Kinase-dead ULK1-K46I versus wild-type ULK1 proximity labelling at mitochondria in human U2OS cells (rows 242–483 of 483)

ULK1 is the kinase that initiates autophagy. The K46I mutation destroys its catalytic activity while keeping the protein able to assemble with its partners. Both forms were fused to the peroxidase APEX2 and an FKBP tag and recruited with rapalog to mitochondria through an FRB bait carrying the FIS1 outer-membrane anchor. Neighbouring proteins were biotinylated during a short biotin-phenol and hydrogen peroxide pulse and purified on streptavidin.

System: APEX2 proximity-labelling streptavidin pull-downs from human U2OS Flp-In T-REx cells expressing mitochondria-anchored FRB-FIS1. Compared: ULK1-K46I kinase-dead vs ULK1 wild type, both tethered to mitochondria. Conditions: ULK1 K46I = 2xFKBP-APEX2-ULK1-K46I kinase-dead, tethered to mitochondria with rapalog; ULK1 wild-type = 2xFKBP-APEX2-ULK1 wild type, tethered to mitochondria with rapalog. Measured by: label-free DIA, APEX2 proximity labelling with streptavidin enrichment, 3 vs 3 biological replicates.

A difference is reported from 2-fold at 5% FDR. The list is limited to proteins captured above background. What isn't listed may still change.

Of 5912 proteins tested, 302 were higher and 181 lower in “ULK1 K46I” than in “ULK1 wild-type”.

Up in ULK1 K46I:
ANKIB1 [Q9P2G1]: 3.1x, 3/3 agree; GOSR2 [O14653]: 3.1x, 3/3 agree; UBE2G2 [P60604]: 3.1x, 3/3 agree; ZFYVE9 [O95405]: 3x, 3/3 agree; VIM [P08670]: 3x, 3/3 agree; CARD19 [Q96LW7]: 3x, 3/3 agree; AHNAK [Q09666]: 3x, 3/3 agree; TEX264 [Q9Y6I9]: 3x, 3/3 agree; RTN1 [Q16799]: 3x, 3/3 agree; PRKCA [P17252]: 3x, 3/3 agree; LNPK [Q9C0E8]: 3x, 3/3 agree; PRR11 [Q96HE9]: 3x, 3/3 agree; STIM1 [Q13586]: 3x, 3/3 agree; KIDINS220 [Q9ULH0]: 3x, 3/3 agree; MARCHF5 [Q9NX47]: 2.9x, 3/3 agree.
LAMTOR1 [Q6IAA8]: 2.9x, 3/3 agree; ANXA6 [P08133]: 2.9x, 3/3 agree; UGT8 [Q16880]: 2.9x, 3/3 agree; SLC25A46 [Q96AG3]: 2.9x, 3/3 agree; TMEM11 [P17152]: 2.9x, 3/3 agree; SLC35E1 [Q96K37]: 2.9x, 3/3 agree; RTN3 [O95197]: 2.9x, 3/3 agree; SNAP47 [Q5SQN1]: 2.9x, 3/3 agree; TMEM214 [Q6NUQ4]: 2.9x, 3/3 agree; ANXA7 [P20073]: 2.9x, 3/3 agree; TIMM17B [O60830]: 2.9x, 3/3 agree; SURF4 [O15260]: 2.9x, 3/3 agree; ARV1 [Q9H2C2]: 2.8x, 3/3 agree; SEC22B [O75396]: 2.8x, 3/3 agree; TMEM177 [Q53S58]: 2.8x, 3/3 agree.
GLT8D1 [Q68CQ7]: 2.8x, 3/3 agree; MFF [Q9GZY8]: 2.8x, 3/3 agree; VPS13D [Q5THJ4]: 2.8x, 3/3 agree; ANXA4 [P09525]: 2.8x, 3/3 agree; CPNE3 [O75131]: 2.8x, 3/3 agree; POR [P16435]: 2.8x, 3/3 agree; BCAP31 [P51572]: 2.8x, 3/3 agree; DNAJB12 [Q9NXW2]: 2.8x, 3/3 agree; STBD1 [O95210]: 2.8x, 3/3 agree; SIK2 [Q9H0K1]: 2.8x, 3/3 agree; RHOT2 [Q8IXI1]: 2.8x, 3/3 agree; ANXA11 [P50995]: 2.8x, 3/3 agree; GOLGB1 [Q14789]: 2.8x, 3/3 agree; TDRKH [Q9Y2W6]: 2.8x, 3/3 agree; PEX19 [P40855]: 2.8x, 3/3 agree.
AKAP11 [Q9UKA4]: 2.7x, 3/3 agree; SLC25A24 [Q6NUK1]: 2.7x, 3/3 agree; ATP2C1 [P98194]: 2.7x, 3/3 agree; PTRH2 [Q9Y3E5]: 2.7x, 3/3 agree; SGPL1 [O95470]: 2.7x, 3/3 agree; OCIAD2 [Q56VL3]: 2.7x, 3/3 agree; EIF2AK3 [Q9NZJ5]: 2.7x, 3/3 agree; RAB7A [P51149]: 2.7x, 3/3 agree; YIPF5 [Q969M3]: 2.7x, 3/3 agree; ATL2 [Q8NHH9]: 2.7x, 3/3 agree; MTFR1 [Q15390]: 2.7x, 3/3 agree; ANKLE2 [Q86XL3]: 2.7x, 3/3 agree; TAP2 [Q03519]: 2.7x, 3/3 agree; PIBF1 [Q8WXW3]: 2.7x, 3/3 agree; BCL2L13 [Q9BXK5]: 2.7x, 3/3 agree.
FAT1 [Q14517]: 2.7x, 3/3 agree; GDAP2 [Q9NXN4]: 2.7x, 3/3 agree; PI4K2A [Q9BTU6]: 2.7x, 3/3 agree; CPT1A [P50416]: 2.7x, 3/3 agree; DNAJC18 [Q9H819]: 2.7x, 3/3 agree; ATF6B [Q99941]: 2.7x, 3/3 agree; CDK5RAP3 [Q96JB5]: 2.7x, 3/3 agree; SEC62 [Q99442]: 2.7x, 3/3 agree; IFFO1 [Q0D2I5]: 2.6x, 3/3 agree; RAB8A [P61006]: 2.6x, 3/3 agree; MTARC2 [Q969Z3]: 2.6x, 3/3 agree; TIMM10 [P62072]: 2.6x, 3/3 agree; CEPT1 [Q9Y6K0]: 2.6x, 3/3 agree; MFN1 [Q8IWA4]: 2.6x, 3/3 agree; NEFL [P07196]: 2.6x, 3/3 agree.
SCCPDH [Q8NBX0]: 2.6x, 3/3 agree; GRAMD1A [Q96CP6]: 2.6x, 3/3 agree; SYNJ2BP [P57105]: 2.6x, 3/3 agree; ZDHHC17 [Q8IUH5]: 2.6x, 3/3 agree; PRKAR1A [P10644]: 2.6x, 3/3 agree; SNX19 [Q92543]: 2.6x, 3/3 agree; TBKBP1 [A7MCY6]: 2.6x, 3/3 agree; ITPRID2 [P28290]: 2.6x, 3/3 agree; DARS2 [Q6PI48]: 2.6x, 3/3 agree; PTGES2 [Q9H7Z7]: 2.6x, 2/2 agree; ACBD4 [Q8NC06]: 2.6x, 3/3 agree; TTC13 [Q8NBP0]: 2.5x, 3/3 agree; ILVBL [A1L0T0]: 2.5x, 3/3 agree; AFTPH [Q6ULP2]: 2.5x, 3/3 agree; BNIP1 [Q12981]: 2.5x, 3/3 agree.
TMX1 [Q9H3N1]: 2.5x, 3/3 agree; SLC12A4 [Q9UP95]: 2.5x, 3/3 agree; RPS13 [P62277]: 2.5x, 3/3 agree; TOR1AIP2 [Q8NFQ8]: 2.5x, 3/3 agree; OMA1 [Q96E52]: 2.5x, 3/3 agree; LPCAT1 [Q8NF37]: 2.5x, 3/3 agree; SACM1L [Q9NTJ5]: 2.5x, 3/3 agree; STX17 [P56962]: 2.5x, 3/3 agree; PRKAR2A [P13861]: 2.5x, 3/3 agree; MTFR1L [Q9H019]: 2.5x, 3/3 agree; AKAP13 [Q12802]: 2.5x, 3/3 agree; PIK3R3 [Q92569]: 2.5x, 3/3 agree; VEZT [Q9HBM0]: 2.5x, 3/3 agree; TMX3 [Q96JJ7]: 2.5x, 3/3 agree; MIGA2 [Q7L4E1]: 2.5x, 3/3 agree.
MTMR4 [Q9NYA4]: 2.5x, 3/3 agree; PRKCB [P05771]: 2.5x, 3/3 agree; MYO1B [O43795]: 2.4x, 3/3 agree; COX4I1 [P13073]: 2.4x, 3/3 agree; RMDN2 [Q96LZ7]: 2.4x, 3/3 agree; DHRS7B [Q6IAN0]: 2.4x, 3/3 agree; GPX8 [Q8TED1]: 2.4x, 3/3 agree; GNAI2 [P04899]: 2.4x, 3/3 agree; HSDL1 [Q3SXM5]: 2.4x, 3/3 agree; SPTLC2 [O15270]: 2.4x, 3/3 agree; AZI2 [Q9H6S1]: 2.4x, 3/3 agree; RGPD5 [Q99666]: 2.4x, 3/3 agree; PTPN1 [P18031]: 2.4x, 3/3 agree; NSDHL [Q15738]: 2.3x, 3/3 agree; MTX1 [Q13505]: 2.3x, 3/3 agree.
RABL3 [Q5HYI8]: 2.3x, 3/3 agree; SPTLC1 [O15269]: 2.3x, 3/3 agree; ATP7B [P35670]: 2.3x, 3/3 agree; TMF1 [P82094]: 2.3x, 3/3 agree; CHCHD2 [Q9Y6H1]: 2.3x, 3/3 agree; INA [Q16352]: 2.3x, 3/3 agree; ATAD3A [Q9NVI7]: 2.3x, 3/3 agree; MIGA1 [Q8NAN2]: 2.3x, 3/3 agree; RANBP2 [P49792]: 2.3x, 3/3 agree; TEX2 [Q8IWB9]: 2.3x, 3/3 agree; ABCD3 [P28288]: 2.3x, 3/3 agree; USP20 [Q9Y2K6]: 2.3x, 3/3 agree; ATG9A [Q7Z3C6]: 2.3x, 3/3 agree; LAMTOR4 [Q0VGL1]: 2.3x, 3/3 agree; SPECC1 [Q5M775]: 2.3x, 3/3 agree.
NDUFA9 [Q16795]: 2.3x, 3/3 agree; ATP11B [Q9Y2G3]: 2.3x, 3/3 agree; RMDN1 [Q96DB5]: 2.3x, 3/3 agree; LMTK2 [Q8IWU2]: 2.3x, 3/3 agree; C1orf43 [Q9BWL3]: 2.3x, 3/3 agree; PRKAR1B [P31321]: 2.3x, 3/3 agree; PDZD8 [Q8NEN9]: 2.3x, 3/3 agree; STX18 [Q9P2W9]: 2.3x, 3/3 agree; SIDT2 [Q8NBJ9]: 2.3x, 3/3 agree; ATG101 [Q9BSB4]: 2.2x, 3/3 agree; MBOAT2 [Q6ZWT7]: 2.2x, 3/3 agree; SLC30A10 [Q6XR72]: 2.2x, 3/3 agree; CKAP4 [Q07065]: 2.2x, 3/3 agree; EXD2 [Q9NVH0]: 2.2x, 3/3 agree; NT5C3A [Q9H0P0]: 2.2x, 3/3 agree.
ARMC10 [Q8N2F6]: 2.2x, 3/3 agree; SUCLA2 [Q9P2R7]: 2.2x, 3/3 agree; TGOLN2 [O43493]: 2.2x, 3/3 agree; ZDHHC13 [Q8IUH4]: 2.2x, 3/3 agree; SLC27A2 [O14975]: 2.2x, 3/3 agree; TFRC [P02786]: 2.2x, 3/3 agree; LCLAT1 [Q6UWP7]: 2.2x, 3/3 agree; CNOT8 [Q9UFF9]: 2.2x, 3/3 agree; FBXL4 [Q9UKA2]: 2.2x, 3/3 agree; SORL1 [Q92673]: 2.2x, 3/3 agree; MCF2L [O15068]: 2.2x, 3/3 agree; CLPB [Q9H078]: 2.2x, 3/3 agree; TIMM50 [Q3ZCQ8]: 2.2x, 3/3 agree; MIA2 [Q96PC5]: 2.1x, 3/3 agree; RHOT1 [Q8IXI2]: 2.1x, 3/3 agree.
SNX29 [Q8TEQ0]: 2.1x, 3/3 agree; ATL1 [Q8WXF7]: 2.1x, 3/3 agree; MLX [Q9UH92]: 2.1x, 3/3 agree; CHCHD3 [Q9NX63]: 2.1x, 3/3 agree; NDC1 [Q9BTX1]: 2.1x, 3/3 agree; USP33 [Q8TEY7]: 2.1x, 3/3 agree; SPIRE1 [Q08AE8]: 2.1x, 3/3 agree; ODR4 [Q5SWX8]: 2.1x, 3/3 agree; PLEC [Q15149]: 2.1x, 3/3 agree; TSFM [P43897]: 2.1x, 2/2 agree; RAB24 [Q969Q5]: 2.1x, 3/3 agree; TOMM40 [O96008]: 2.1x, 3/3 agree; COA7 [Q96BR5]: 2.1x, 3/3 agree; PGRMC1 [O00264]: 2.1x, 3/3 agree; RGPD8 [O14715]: 2.1x, 3/3 agree.
SFXN4 [Q6P4A7]: 2.1x, 3/3 agree; TRIM32 [Q13049]: 2.1x, 3/3 agree; PJA2 [O43164]: 2.1x, 3/3 agree; MAOA [P21397]: 2x, 3/3 agree; SLMAP [Q14BN4]: 2x, 3/3 agree; CMC2 [Q9NRP2]: 2x, 3/3 agree; PRKAR2B [P31323]: 2x, 3/3 agree; GPD2 [P43304]: 2x, 3/3 agree; GPAT3 [Q53EU6]: 2x, 3/3 agree; VDAC1 [P21796]: 2x, 3/3 agree; ATAD1 [Q8NBU5]: 2x, 3/3 agree; AHNAK2 [Q8IVF2]: 2x, 3/3 agree.

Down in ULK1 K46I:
CSE1L [P55060]: 2.2x, 3/3 agree; AGFG2 [O95081]: 2.2x, 3/3 agree; DYNC1LI1 [Q9Y6G9]: 2.2x, 3/3 agree; COPS7B [Q9H9Q2]: 2.2x, 3/3 agree; CCT6A [P40227]: 2.2x, 3/3 agree; FASN [P49327]: 2.2x, 3/3 agree; ATG7 [O95352]: 2.2x, 3/3 agree; RCHY1 [Q96PM5]: 2.2x, 3/3 agree; TSC22D1 [Q15714]: 2.2x, 3/3 agree; MAP2K5 [Q13163]: 2.2x, 2/2 agree; YARS1 [P54577]: 2.2x, 3/3 agree; GAS8 [O95995]: 2.2x, 2/2 agree; GEMIN2 [O14893]: 2.2x, 3/3 agree; ACAT2 [Q9BWD1]: 2.2x, 3/3 agree; CDC37L1 [Q7L3B6]: 2.2x, 3/3 agree; IPO4 [Q8TEX9]: 2.2x, 3/3 agree.
UBR4 [Q5T4S7]: 2.2x, 3/3 agree; MPI [P34949]: 2.1x, 3/3 agree; PSMA3 [P25788]: 2.1x, 3/3 agree; TCP1 [P17987]: 2.1x, 3/3 agree; VPS33B [Q9H267]: 2.1x, 3/3 agree; COG3 [Q96JB2]: 2.1x, 3/3 agree; RIC8A [Q9NPQ8]: 2.1x, 3/3 agree; GFPT1 [Q06210]: 2.1x, 3/3 agree; AMPD2 [Q01433]: 2.1x, 3/3 agree; NIF3L1 [Q9GZT8]: 2.1x, 3/3 agree; AARS1 [P49588]: 2.1x, 3/3 agree; IPO11 [Q9UI26]: 2.1x, 2/2 agree; WDR13 [Q9H1Z4]: 2.1x, 2/2 agree; NUDT5 [Q9UKK9]: 2.1x, 3/3 agree; RPAP1 [Q9BWH6]: 2.1x, 3/3 agree; CCT5 [P48643]: 2.1x, 3/3 agree.
PSMB5 [P28074]: 2.1x, 3/3 agree; MON2 [Q7Z3U7]: 2.1x, 3/3 agree; ALDOC [P09972]: 2.1x, 2/2 agree; EPRS1 [P07814]: 2.1x, 3/3 agree; IKBKG [Q9Y6K9]: 2.1x, 3/3 agree; DARS1 [P14868]: 2.1x, 3/3 agree; NUDT12 [Q9BQG2]: 2.1x, 3/3 agree; TSC22D4 [Q9Y3Q8]: 2.1x, 3/3 agree; DCTN6 [O00399]: 2x, 3/3 agree; TSC22D2 [O75157]: 2x, 3/3 agree; DRG2 [P55039]: 2x, 3/3 agree; CAND1 [Q86VP6]: 2x, 3/3 agree; USP14 [P54578]: 2x, 3/3 agree; HOOK3 [Q86VS8]: 2x, 3/3 agree; NRBP1 [Q9UHY1]: 2x, 3/3 agree; RELB [Q01201]: 2x, 3/3 agree.
KLHL11 [Q9NVR0]: 2x, 3/3 agree; TRMU [O75648]: 2x, 2/2 agree.